# GMP reductase (guaC), Staphylococcus aureus

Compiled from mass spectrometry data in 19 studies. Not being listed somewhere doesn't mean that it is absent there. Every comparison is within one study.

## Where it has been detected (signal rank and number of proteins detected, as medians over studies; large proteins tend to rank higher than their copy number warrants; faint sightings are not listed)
• cultured cells: no. 600 of 1400 (16 studies, middle half 460 to 700)

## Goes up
• crizotinib (0.5x MIC, 1 h) vs untreated — S. aureus Newman cultured in TSB — 1.6x (n=3)
• A549 cell infection environment vs TSB medium — ciprofloxacin-resistant Staphylococcus aureus (strain NCTC 8325 background) — 2.2x (n=3)
• A549 cell infection environment vs TSB medium — ciprofloxacin-sensitive Staphylococcus aureus (strain NCTC 8325 background) — 3x (n=3)
• monensin-resistant mutant 1 vs susceptible parent strain — Staphylococcus aureus USA300 JE2 strains grown in Mueller-Hinton broth — 2.4x (n=2)
• monensin-resistant mutant 2 vs susceptible parent strain — Staphylococcus aureus USA300 JE2 strains grown in Mueller-Hinton broth — 3.7x (n=2)
• monensin-resistant mutant 3 vs susceptible parent strain — Staphylococcus aureus USA300 JE2 strains grown in Mueller-Hinton broth — 3.7x (n=2)
• monensin-resistant mutant 4 vs susceptible parent strain — Staphylococcus aureus USA300 JE2 strains grown in Mueller-Hinton broth — 3.4x (n=2)
• 16 h vs 3 h of growth — secreted proteins from Staphylococcus aureus USA300 LAC cultures grown in TSB — 1.6x (n=4)
• growth on bovine serum vs growth on BHI — Staphylococcus aureus JE2 (MRSA) cultures grown on agar — 2.9x (n=5)

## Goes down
• sorafenib (1.5 µM) vs DMSO — culture supernatant of Staphylococcus aureus NCTC 8325 cells — 5.1x (n=4)
• pooled human serum (2 h) vs RPMI 1640 medium (2 h) — Staphylococcus aureus strain BPH2760 cultured cells — 1.6x (n=6)
• pooled human serum (2 h) vs RPMI 1640 medium (2 h) — Staphylococcus aureus strain BPH2819 cultured cells — 2x (n=6)
• 3.13 µM I16 vs DMSO, exponential phase — Staphylococcus aureus NCTC 8325 cultures in exponential growth phase — 1.9x (n=3)
• 3.13 µM I16 vs DMSO, stationary phase — Staphylococcus aureus NCTC 8325 cultures in stationary growth phase — 1.8x (n=3)
• cefazolin (16 µg/mL) vs untreated — Staphylococcus aureus USA300 JE2 cultures in BHI broth — 2.1x (n=3)
• growth in milk vs growth on bovine serum — Staphylococcus aureus JE2 (MRSA) cultures grown on agar — 2.5x (n=5)